Bos taurus HYOU1 (Hypoxia up-regulated 1)

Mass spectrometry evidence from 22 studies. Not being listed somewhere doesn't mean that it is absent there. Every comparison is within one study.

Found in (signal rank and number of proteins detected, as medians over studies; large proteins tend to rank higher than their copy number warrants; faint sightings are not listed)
- 8-12 cell embryo [rank 11 of 1600 (1 study)]
- 4-6 cell embryo [rank 13 of 1600 (1 study)]
- embryo [rank 14 of 1700 (1 study)]
- testis [rank 100 of 4400 (1 study)]
- arcuate nucleus [rank 120 of 4300 (1 study)]
- cumulus cells [rank 94 of 2100 (1 study)]
- MDBK cells (Bos taurus with Caprine alphaherpesvirus 1) [rank 120 of 3100 (1 study)]
- MDBK cells [rank 130 of 3100 (1 study)]
- anterior pituitary [rank 150 of 3800 (1 study)]
- blastocyst [rank 130 of 2200 (2 studies, 26 to 230)]
- oocytes [rank 100 of 700 (2 studies, 91 to 110)]
- kidney [rank 340 of 5200 (1 study)]
- granulosa cells [rank 320 of 4100 (1 study)]
- rumen epithelium [rank 300 of 3000 (1 study)]
- myoblasts [rank 410 of 4800 (1 study)]
- endometrial epithelial cells [rank 240 of 1700 (1 study)]
- corpus luteum [rank 260 of 1700 (1 study)]
- submandibular gland [rank 590 of 3100 (1 study)]
- milk (Bos mutus with Bos taurus) [rank 230 of 410 (1 study)]
- milk [rank 230 of 410 (1 study)]
- cerebral cortex [rank 800 of 1200 (1 study)]
- sperm [rank 1200 of 1700 (1 study)]

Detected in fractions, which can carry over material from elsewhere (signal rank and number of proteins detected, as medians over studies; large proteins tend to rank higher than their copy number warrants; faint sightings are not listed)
- seminal plasma, extracellular vesicles [rank 420 of 1800 (1 study)]
- rod outer segments, membranes [rank 610 of 2900 (1 study)]
- oviduct, decellularized extracellular matrix [rank 650 of 2500 (1 study)]

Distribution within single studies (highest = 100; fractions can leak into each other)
- oviduct decellularized extracellular matrix 100, endometrium decellularized extracellular matrix 58, ovarian cortex decellularized extracellular matrix 49, ovarian medulla decellularized extracellular matrix 42

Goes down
- blastocyst vs 8-12 cell stage [pools of 4 in vivo-developed embryos from Holstein donor cows]: 3.1× (n=4)

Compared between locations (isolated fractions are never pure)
- endometrium vs oviduct [Bos taurus decellularized extracellular matrix]: 1.7× lower (n=10)